Trpm4 Transient receptor potential cation channel subfamily M member 4, Rattus norvegicus [Q9ESQ5]

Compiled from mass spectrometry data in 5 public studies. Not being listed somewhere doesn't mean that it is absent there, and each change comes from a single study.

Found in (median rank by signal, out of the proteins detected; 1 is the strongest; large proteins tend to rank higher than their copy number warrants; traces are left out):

• submandibular gland	rank 2400 of 4700 (1 study)
• prostate	rank 2300 of 3900 (1 study)
• Sertoli cells	rank 2400 of 4400 (1 study)
• kidney tubules	rank 3800 of 5900 (1 study)
• glomerulus	rank 4200 of 6200 (1 study)

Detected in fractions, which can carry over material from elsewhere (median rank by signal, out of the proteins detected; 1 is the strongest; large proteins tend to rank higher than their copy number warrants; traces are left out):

• L6 myoblasts, membranes	rank 880 of 6200 (1 study)

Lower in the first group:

• 3 days of differentiation vs undifferentiated myoblasts [membrane-enriched fraction of rat L6 myoblast cell line differentiated into myotubes]: 1.4x (n=3)
• 7-day myotubes vs undifferentiated myoblasts [membrane-enriched fraction of rat L6 myoblast cell line differentiated into myotubes]: 2.8x (n=3)